**CELE_T21F4.1 – Uncharacterized protein in Caenorhabditis elegans [F5GU60]**

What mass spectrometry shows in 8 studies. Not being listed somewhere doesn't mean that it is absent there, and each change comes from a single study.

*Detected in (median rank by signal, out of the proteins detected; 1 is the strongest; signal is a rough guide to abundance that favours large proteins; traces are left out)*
* young adult | #2500 of 5400 (1 study)
* whole organism | #2200 of 4100 (2 studies, 2100 to 2300)
* whole body | #2600 of 5100 (3 studies, 1400 to 2900)

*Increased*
* L3 larvae (exiting dauer) vs dauer larvae [whole daf-2(e1370) mutant Caenorhabditis elegans larvae]: quantified only in L3 larva (n=3)
* cisplatin (300 ug/ml, 6 h) vs untreated [1-day-old adult Caenorhabditis elegans wild-type worms]: 1.5x (n=4)

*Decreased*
* UV-B (60 mJ/cm2, 6 h) vs mock treatment [whole L1 larvae of Caenorhabditis elegans (wild type N2)]: 3.4x (n=5)
* UV-B (60 mJ/cm2, 6 h) vs mock treatment [whole L1 larvae of Caenorhabditis elegans lin-52(n771) mutants]: 2.8x (n=5)
* day 5 vs day 1 of adulthood, wild type [whole adult C. elegans worms]: 2.2x (n=4)
* daf-2(e1370) vs wild type, both at day 15 of adulthood [whole adult C. elegans worms]: 2.7x (n=4)
* ncl-1 RNAi vs control RNAi at adult day 2 [whole adult Caenorhabditis elegans worms fed E. coli HT115]: 2.7x (n=5)